== NSI (GCN5-related N-acetyltransferase 2, chloroplastic), Arabidopsis thaliana [Q7X9V3] ==

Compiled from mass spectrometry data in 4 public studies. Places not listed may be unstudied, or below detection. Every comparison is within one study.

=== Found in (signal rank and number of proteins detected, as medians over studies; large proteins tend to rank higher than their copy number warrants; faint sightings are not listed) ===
  whole plant | rank 3600 of 10000 (1 study)
  seedling | rank 3300 of 6200 (2 studies, 3200 to 3300)

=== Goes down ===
  12-day-old Arabidopsis thaliana seedlings | snap33-1 mutant vs wild type | 12× (n=3)